== myosin light chain 1/3, skeletal muscle isoform (NP_999539.2), Sus scrofa ==

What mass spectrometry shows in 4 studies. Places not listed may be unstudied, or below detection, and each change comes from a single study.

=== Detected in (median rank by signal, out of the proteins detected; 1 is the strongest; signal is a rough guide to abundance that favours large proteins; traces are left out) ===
skeletal muscle: no. 6 of 1800 (2 studies, 5 to 6)
skeletal muscle (thigh): no. 6 of 1700 (1 study)
skeletal muscle (upper arm): no. 6 of 1600 (1 study)
triceps brachii muscle: no. 5 of 950 (1 study)
biceps femoris muscle: no. 6 of 910 (1 study)
mandibular alveolar bone: no. 110 of 400 (1 study)
maxillary alveolar bone: no. 170 of 430 (1 study)
heart: no. 540 of 900 (1 study)
muscle satellite cells: no. 1200 of 2700 (1 study)

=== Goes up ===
differentiated vs proliferating, DMD — satellite cells isolated from skeletal muscle of 3-day-old pigs and expanded in culture — 4× (n=4)